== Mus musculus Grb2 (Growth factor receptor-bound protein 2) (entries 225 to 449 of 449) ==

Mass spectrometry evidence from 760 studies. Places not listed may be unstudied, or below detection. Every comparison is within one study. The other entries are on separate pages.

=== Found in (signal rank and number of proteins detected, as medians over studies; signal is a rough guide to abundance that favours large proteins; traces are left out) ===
skin | rank 1200 of 2700 (3 studies, 1100 to 1900)
back skin | rank 1400 of 3600 (1 study)
B16-F10 cells | rank 2000 of 7400 (1 study)
E0771 cells | rank 1800 of 6000 (1 study)
sublingual gland | rank 1500 of 3900 (1 study)
cultured hippocampal neurons | rank 1600 of 4400 (1 study)
colon | rank 1400 of 3400 (11 studies, middle half 1200 to 1600)
tibialis anterior muscle | rank 1100 of 2000 (3 studies, 820 to 1400)
ovary | rank 2000 of 6900 (2 studies, 1900 to 2100)
late 2-cell embryo | rank 1800 of 5200 (2 studies, 1100 to 2500)
brain endothelial cells | rank 1600 of 4300 (5 studies, 1100 to 2000)
mini-oocytes | rank 1900 of 6000 (1 study)
reprogrammed hepatocytes | rank 1500 of 3800 (1 study)
quadriceps muscle | rank 1400 of 3100 (3 studies, 750 to 1400)
tenocytes | rank 2000 of 6200 (1 study)
spinal cord neural stem cells | rank 1800 of 5400 (1 study)
paw skin | rank 2100 of 6900 (2 studies, 1700 to 2500)
Hepa 1-6 cells | rank 2000 of 6100 (2 studies, 1900 to 2100)
cerebrospinal fluid | rank 1100 of 1900 (3 studies)
colon epithelial cells | rank 1900 of 5800 (4 studies, 1200 to 2300)
distal colon | rank 2000 of 6000 (1 study)
calvarial osteoblasts | rank 1800 of 4800 (1 study)
cardiomyocytes | rank 2000 of 5800 (2 studies, 1600 to 2300)
heart infarct border zone | rank 1400 of 2900 (1 study)
Pfa1 embryonic fibroblasts | rank 1100 of 1900 (1 study)
triceps brachii muscle | rank 1200 of 2000 (1 study)
primary myoblasts | rank 1800 of 5000 (2 studies, 1700 to 2000)
neural stem cells | rank 1700 of 4000 (3 studies, 1600 to 2500)
cancer-associated fibroblasts | rank 1900 of 5500 (1 study)
oocytes | rank 1600 of 3600 (5 studies, 860 to 1900)
colonic mucus | rank 1000 of 1500 (1 study)
hepatocytes | rank 2100 of 6600 (3 studies, 1900 to 3300)
kidney | rank 2000 of 5800 (20 studies, middle half 1600 to 2300)
embryo | rank 1900 of 5400 (2 studies, 1600 to 2300)
mIMCD-3 cells | rank 1900 of 5100 (2 studies, 1300 to 2500)
proximal colon | rank 2100 of 5900 (1 study)
LLC cells | rank 2000 of 5500 (1 study)
TtT/GF cells | rank 1200 of 2000 (1 study)
MII oocytes | rank 1900 of 5200 (2 studies, 1300 to 2600)
kidney medullary cells | rank 1700 of 4200 (1 study)
liver | rank 1900 of 5200 (69 studies, middle half 1600 to 2400)
muscle satellite cells | rank 1400 of 2700 (1 study)
lung adenocarcinoma cells | rank 2000 of 5500 (1 study)
fetal liver HSPCs | rank 1700 of 3800 (1 study)
AML12 cells | rank 1700 of 4100 (3 studies, 1200 to 2300)
mixed forebrain culture | rank 1600 of 3300 (1 study)
neural retina | rank 2200 of 6200 (2 studies, 1600 to 2800)
adipose tissue | rank 2200 of 6500 (1 study)
retina | rank 1900 of 4500 (10 studies, middle half 1400 to 2100)
superior mesenteric artery | rank 1400 of 2400 (1 study)
Paneth cells (Mus musculus with Salmonella enterica) | rank 1900 of 4600 (1 study)
late 1-cell embryo | rank 2000 of 5200 (2 studies, 1300 to 2700)
Paneth cells | rank 1900 of 4600 (1 study)
lung tumor-derived cells | rank 1200 of 1800 (1 study)
CLU177 cells | rank 1800 of 4100 (1 study)
primary hepatocytes | rank 2000 of 4900 (2 studies, 1700 to 2300)
full-grown oocytes | rank 1800 of 3800 (2 studies, 1600 to 2000)
oocytes and preimplantation embryos | rank 1500 of 2600 (1 study)
circle of Willis | rank 1900 of 4000 (1 study)
prostate | rank 1600 of 3100 (2 studies, 1600 to 1700)
abscess interface (Mus musculus with Staphylococcus aureus) | rank 1400 of 2200 (1 study)
muscle stem cells | rank 2300 of 5900 (2 studies, 1300 to 3400)
pancreas | rank 2700 of 7400 (2 studies, 2600 to 2700)
right atrium | rank 2300 of 5500 (2 studies, 1300 to 3300)
cortical thymic epithelial cells | rank 1700 of 2900 (1 study)
left atrium | rank 2300 of 5300 (2 studies, 1400 to 3200)
GT1-7 cells | rank 1900 of 3700 (1 study)
submandibular gland | rank 2000 of 3900 (1 study)
blood plasma | rank 1600 of 2400 (1 study)
ML-1 cells | rank 2700 of 7000 (1 study)
spermatogonia | rank 2500 of 5900 (2 studies, 1900 to 3100)
testis | rank 2700 of 6600 (6 studies, 2200 to 4400)
hepatoma cells | rank 3100 of 8600 (1 study)
MIN6 cells | rank 2500 of 5600 (2 studies, 1100 to 3800)
small intestine epithelium | rank 2200 of 4200 (2 studies, 2000 to 2400)
intestinal organoids | rank 2300 of 4600 (3 studies, 1700 to 2400)
alveolar type 2 cells | rank 2100 of 3700 (1 study)
liver-recruited macrophages | rank 2400 of 4600 (1 study)
pancreatic cancer organoids | rank 2500 of 5100 (1 study)
NCU10K cells | rank 2200 of 3600 (1 study)
brown adipose tissue | rank 2600 of 4700 (8 studies, middle half 2200 to 2700)
colon (Mus musculus with Citrobacter rodentium) | rank 2700 of 4700 (1 study)
liver endothelial cells | rank 2700 of 4100 (1 study)
round spermatids | rank 3600 of 7000 (1 study)
colon epithelium (Mus musculus with Citrobacter rodentium) | rank 3700 of 6300 (1 study)

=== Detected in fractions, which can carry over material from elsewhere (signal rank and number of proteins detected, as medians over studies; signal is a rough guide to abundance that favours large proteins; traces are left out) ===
RAW264.7 cells, exosomes | rank 65 of 790 (1 study)
bone marrow neutrophils, neutrophil extracellular traps | rank 250 of 4600 (1 study)
cortical cultures, culture medium (Mus musculus with Human alphaherpesvirus 1) | rank 220 of 2600 (1 study)
bone marrow, cytoplasm | rank 400 of 7300 (1 study)
bone marrow neutrophils, neutrophil extracellular traps (Mus musculus with SFTS virus) | rank 320 of 4200 (1 study)
cortical cultures, culture medium | rank 270 of 2500 (1 study)
cortical neuron neurites, neurites | rank 360 of 4500 (1 study)
MIN6 cells, culture medium | rank 190 of 1100 (1 study)
gonadal white adipocytes, culture medium | rank 500 of 6900 (1 study)
T-cell blasts, T-cell immunological synaptosomes | rank 380 of 3300 (1 study)
brain microvessels, microvascular fragments | rank 640 of 9100 (1 study)
RAW264.7 cells, extracellular vesicles | rank 210 of 930 (1 study)
cytotoxic T cells, culture medium | rank 220 of 1000 (1 study)
T-cell blasts, exosomes | rank 410 of 3100 (1 study)
cytotoxic T cells, extracellular vesicles | rank 290 of 1500 (1 study)
stem cells, chromatin | rank 490 of 4300 (1 study)
hippocampus, cytosol | rank 670 of 7800 (1 study)
dermal microvascular endothelial cells, extracellular vesicles | rank 440 of 3300 (1 study)
cortical neuron soma, soma | rank 600 of 5800 (1 study)
MH-S cells, extracellular vesicles | rank 520 of 4300 (1 study)
B16-F1 cells, extracellular vesicles | rank 310 of 1500 (1 study)
cerebral cortex, cytosol | rank 750 of 8200 (1 study)
bone marrow, membranes | rank 860 of 8500 (1 study)
Engelbreth-Holm-Swarm sarcoma, extracellular matrix | rank 380 of 1600 (1 study)
B16-F10 cells, extracellular vesicles | rank 380 of 1500 (1 study)
B16-F1R2 cells, extracellular vesicles | rank 400 of 1500 (1 study)
small intestinal epithelial cells, cytosol | rank 780 of 4900 (1 study)
brain, synaptoneurosomes | rank 740 of 4300 (1 study)
induced regulatory T cells, cell surface | rank 550 of 2400 (1 study)
bone marrow-derived macrophages, phagosomes | rank 520 of 2100 (1 study)
E0771 LM2 cells, plasma membrane | rank 660 of 3300 (1 study)
liver, extracellular matrix | rank 620 of 2800 (1 study)
RAW264.7 cells, phagosomes | rank 620 of 2800 (1 study)
hippocampus, synaptosomes | rank 830 of 5000 (3 studies, 780 to 1100)
dental epithelium, nucleus | rank 550 of 2000 (1 study)
cerebral cortex, synaptosomes | rank 1200 of 8100 (1 study)
embryonic stem cells, chromatin | rank 1200 of 7900 (1 study)
striatum synaptosomes, synaptosomes | rank 730 of 2500 (1 study)
pancreatic cancer cells, culture medium | rank 780 of 2800 (1 study)
cerebral cortex, synaptoneurosomes | rank 1400 of 8600 (1 study)
embryonic stem cells, cytosol | rank 860 of 3300 (1 study)
hepatic stellate cells, cytosol | rank 840 of 3100 (1 study)
skeletal muscle, soluble fraction | rank 830 of 3100 (1 study)
lung, nuclear extract | rank 1300 of 7400 (1 study)
frontal cortex, synaptosomes | rank 880 of 3000 (1 study)
brain, extracellular vesicles | rank 1000 of 3700 (1 study)
striatum, synaptosomes | rank 1500 of 7800 (1 study)
embryonic stem cells, nucleus | rank 1100 of 4200 (1 study)
mesothelial cells, cytosol | rank 1100 of 4200 (1 study)
C2C12 cells, cytoplasm | rank 1500 of 6900 (1 study)
early differentiated embryonic stem cells, chromatin | rank 1200 of 4200 (1 study)
kidney, nuclear extract | rank 1700 of 7200 (1 study)
inferior colliculus, synaptosome-enriched P2 fraction | rank 1400 of 4700 (1 study)

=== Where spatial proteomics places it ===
cytosol | RAW264.7 cells
actin cytoskeleton | E14TG2a cells

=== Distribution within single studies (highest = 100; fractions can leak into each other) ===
brain 100, liver 38, kidney 35
spleen 100, thymus 87, lung 33, kidney 2
blastocyst 100, morula 100, 8-cell embryo 92, 4-cell embryo 63, down to late 1-cell embryo 46
brain 100, kidney 43, liver 42
brain 100, skeletal muscle 96, heart 73, bone marrow 57, down to small intestine 30
sciatic nerve 100, dorsal spinal cord 93, dorsal root ganglion 81, paw skin 25
fractions of neural stem cells: cytosol 100, whole 52, nucleus 22
fractions of 4T1 cells: small extracellular vesicles 100, motile vesicles 46, large extracellular vesicles 39, blebbisomes 30, down to 2800 g pellet 26

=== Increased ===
secreted proteins in concentrated culture supernatant of mouse 9091 pancreatic cancer cells; trametinib plus nintedanib (7 days) vs untreated: 1.6-fold (n=3)
interscapular brown adipose tissue of mice; high-fat diet vs normal chow diet: 1.4-fold (n=4)
decellularized extracellular matrix of colon from mice; DSS colitis day 10 vs healthy: 2.3-fold (n=5)
epididymal visceral white adipose tissue of mice; 4 weeks high-fat diet then 4 weeks chow vs 8 weeks regular chow: 2-fold (n=5)
mouse Hepa1-6 hepatoma cells; 6-AN/Cys@ZIF-8 (24 h) vs untreated: 1.5-fold (n=4)
neutrophils differentiated from mouse Hoxb8 cells for 4 days vs mouse Hoxb8 cell-derived progenitors, before differentiation; day 4 neutrophils vs day 0 progenitors, control cells: 1.6-fold (n=3)
kidney of adult mice; unilateral ureteral obstruction vs sham operation: 3.9-fold (n=5)
cultured primary mouse mast cells; IgE and IL-4 vs untreated: 1.5-fold (n=4)
cultured primary mouse mast cells; IL-4 and IL-33 vs untreated: 1.7-fold (n=4)
cultured primary mouse mast cells; IgE, IL-4 and IL-33 vs untreated: 1.9-fold (n=4)
matrix vesicles isolated from extracellular matrix of MC3T3-E1 mouse osteoblast cultures; day 21 vs day 7 of osteogenic differentiation: 1.6-fold (n=3)
oocyte-like cells (mini-oocytes) induced in culture from mouse embryonic stem cells vs fully grown oocytes collected from ovaries of mice; 8F mini-oocytes (day 21) vs in vivo fully grown oocytes: 1.7-fold (n=3)
mouse oocytes and pre-implantation embryos, zona pellucida removed; morula vs 8-cell embryo: quantified only in Morula (n=2)
MutuDC dendritic cell line from mouse; CpG vs mock: 1.5-fold (n=3)
mouse NIH-3T3 fibroblasts; valinomycin vs vehicle: quantified only in Valinomycin (n=3)
mouse NIH-3T3 fibroblasts; valinomycin with oleic acid vs valinomycin alone: 3.6-fold (n=3)
oocytes isolated from mouse ovaries; postnatal day 15 vs day 10: 1.5-fold (n=6)
pancreas of mice; cerulein-induced acute pancreatitis vs sham: 1.5-fold (n=6)
neural retina of mice; AdipoR1 knockout vs wild type: quantified only in AdipoR1 KO retina (n=6)
sorted male germ cells from mouse testis; round spermatids vs late diplotene spermatocytes: 1.6-fold (n=3)
back skin of adult mice; imiquimod with vehicle gel vs vehicle gel only: 1.6-fold (n=6)
spleen of C57BL/6J mice; 4 weeks vs 1 week of age: 1.7-fold (n=10)
superior mesenteric artery of 14-week-old mice; smooth muscle-specific LRP1 knockout vs wild type: 1.6-fold (n=4)
testis of 11-month-old male mice; human aromatase overexpression (AROM+) vs wild type: 2.3-fold (n=3)
testis of six-week-old male C57 mice; NHWD870 (4 mg/kg, 3 weeks) vs untreated: 1.5-fold (n=3)
24 h urine collections from adult LRP2(fl/fl);apoE-Cre mice; proximal tubule megalin deletion vs Cre-negative control, before cardiac arrest and CPR: 2.8-fold (n=2)

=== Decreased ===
primary CD4+ T cells from mice transduced with an empty vector; CD3/CD28 activation for 48 h vs non-stimulated, empty vector: 1.6-fold (n=4)
CD8+ T cells from wild-type mice; CD3/CD28 stimulation for 48 h vs not stimulated, Foxk1 knockout: 2-fold (n=4)
EpCAM+ colonic epithelial cells sorted from distal colon of C57BL/6 mice; wild-type C. rodentium-attached cells (6 dpi) vs uninfected: 1.9-fold (n=3)
EpCAM+ colonic epithelial cells sorted from distal colon of C57BL/6 mice; CRM12 C. rodentium-attached cells (6 dpi) vs uninfected: 2-fold (n=3)
EpCAM+ colonic epithelial cells sorted from distal colon of C57BL/6 mice; C. rodentium-attached vs non-attached cells, CRM12 infection at 6 dpi: 1.4-fold (n=3)
mouse embryonic fibroblasts and early iPSC colonies during reprogramming with Yamanaka factors; CYLD-deficient vs wild-type, day 3 of reprogramming: 1.5-fold (n=3)
mouse embryonic fibroblasts and early iPSC colonies during reprogramming with Yamanaka factors; CYLD-deficient vs wild-type, day 4 of reprogramming: 2-fold (n=3)
mouse embryonic stem cells (E14TG2a) differentiated towards epiblast-like cells; 72 h of epiblast-like cell induction vs untreated: 1.7-fold (n=4)
epiblast-like cells differentiated for 48 h from mouse J1 embryonic stem cells vs naive mouse J1 embryonic stem cells cultured in 2i/LIF; epiblast-like cells (48 h differentiation) vs naive embryonic stem cells, both wild type: 1.7-fold (n=3)
gastrocnemius muscle of adult male mice; COX10 knockout vs wild type: 2-fold (n=3)
mouse embryonic stem cell-derived gastruloids; 72 h vs 0 h: 1.7-fold (n=3)
mouse embryonic stem cell-derived gastruloids; 96 h vs 0 h: 1.7-fold (n=3)
mouse embryonic stem cell-derived gastruloids; 120 h vs 0 h: 1.5-fold (n=3)
heart of young mice; cardiac-specific Cox10 knockout vs wild type: 1.3-fold (n=5)
inguinal white adipose tissue of adult male C57BL/6J mice; high-fat diet-induced obesity vs chow-fed control: 1.6-fold (n=5)
liver of BALB/c nude mice; SEKI melanoma xenograft cachexia vs tumour-free controls, males: 1.6-fold (n=2)
naive CD4+ T cells purified from spleens of mice; 24 h activation with anti-CD3/CD28 vs resting, young mice: 1.8-fold (n=3)
sorted male germ cells from mouse testis; zygotene vs leptotene spermatocytes: 2.3-fold (n=3)

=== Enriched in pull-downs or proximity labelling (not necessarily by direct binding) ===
anti-Strep-tag affinity purifications from activated CD4+ effector T cells of mice; BTLA-OST pull-down vs untagged control pull-down, pervanadate for 5 min: 13-fold (n=3)
Strep-Tactin pull-downs from short-term expanded primary mouse CD4+ T cells; Cblb-OST pull-down vs wild-type untagged control, 120 s stimulation: 96-fold (n=4)
Strep-Tactin pull-downs from short-term expanded primary mouse CD4+ T cells; Cblb-OST pull-down vs wild-type untagged control, 300 s stimulation: 83-fold (n=4)
Strep-Tactin pull-downs from long-term in vitro expanded primary mouse CD4+ T cells; LAT-OST pull-down vs wild-type control pull-down, both stimulated for 30 s: 220-fold (n=3)
Strep-Tactin pull-downs from long-term expanded primary CD4+ T cells of C57BL/6 mice; CD6-Strep-tag pull-down vs untagged wild-type control, both stimulated 30 s with anti-CD3 and anti-CD4: 13-fold (n=11)
Strep-Tactin pull-downs from long-term expanded primary CD4+ T cells of C57BL/6 mice; CD6-Strep-tag pull-down vs untagged wild-type control, both treated 300 s with pervanadate: 29-fold (n=9)
biotinylated proteins captured from hippocampal CA1 pyramidal neurons of mice; PSD95 intrabody-TurboID vs control TurboID, wild-type mice, 1 month: 2.5-fold (n=4)
biotinylated proteins captured from hippocampal CA1 of mice; PSD95-TurboID in stratum oriens vs control TurboID: 2.8-fold (n=4)
biotinylated proteins captured from hippocampal CA1 of mice; PSD95-TurboID in stratum radiatum vs control TurboID: 3.7-fold (n=4)
anti-FLAG pull-downs from hippocampus of P150 mice; PSD95-FLAG pull-down vs no-FLAG control: 5.6-fold (n=3)
anti-HA lysosome immunoprecipitates from mouse Neuro-2a neuroblastoma cells; TMEM192-3xHA anti-HA LysoIP vs untagged background, cells without human APOE: 17-fold (n=3)
anti-HA lysosome immunoprecipitates from mouse Neuro-2a neuroblastoma cells; TMEM192-3xHA anti-HA LysoIP vs untagged background, cells expressing human APOE3: 53-fold (n=3)
anti-HA lysosome immunoprecipitates from mouse Neuro-2a neuroblastoma cells; TMEM192-3xHA anti-HA LysoIP vs untagged background, cells expressing human APOE4: 30-fold (n=3)

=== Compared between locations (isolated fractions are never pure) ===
extracellular vesicles from mouse 4T1 breast cancer cells; MoVes vs small EVs: 1.9-fold lower (n=3)
Mus musculus; brain capillary fraction vs whole brain lysate: 3.6-fold lower (n=4)
Mus musculus; isolated brain endothelial cells vs full brain tissue: 2-fold lower (n=4)
Mus musculus; kidney vs brain: 2.9-fold lower (n=2)
Mus musculus; kidney vs brain: 2.4-fold lower (n=2)
Mus musculus nuclear extract; kidney vs liver, ZT4: 1.9-fold higher (n=3)
Mus musculus nuclear extract; kidney vs liver, ZT7: 1.6-fold higher (n=3)
Mus musculus; abscess vs cortex, 4 days post infection: 2.9-fold higher (n=3)
Mus musculus; liver vs brain: 2.6-fold lower (n=2)
Mus musculus; liver vs brain: 2.4-fold lower (n=2)
Mus musculus; lung vs kidney: 15-fold higher (n=3)
Mus musculus nuclear extract; lung vs liver, ZT7: 3.2-fold higher (n=3)
Mus musculus; mesangial cells vs endothelial cells: 1.7-fold lower (n=5)
mouse neural stem cells; nucleus vs whole cell input: 2.3-fold lower (n=4)
mouse neural stem cells; nucleus vs cytosol: 4.5-fold lower (n=4)
Mus musculus T-cell blasts; TIS vs parental cell lysate: 5.9-fold higher (n=3)
Mus musculus T-cell blasts; exosomes vs parental cell lysate: 7.9-fold higher (n=3)
Mus musculus T-cell blasts; TIS vs parental cell lysate: 8.1-fold higher (n=3)
Mus musculus T-cell blasts; exosomes vs parental cell lysate: 3.9-fold higher (n=3)

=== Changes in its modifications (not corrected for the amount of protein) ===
Y209 phosphotyrosine (Q60631): mouse NMuMG mammary epithelial cells stably expressing the indicated construct; Fgfr2 lacking exon 18 vs full-length Fgfr2: 1.6-fold lower (n=3)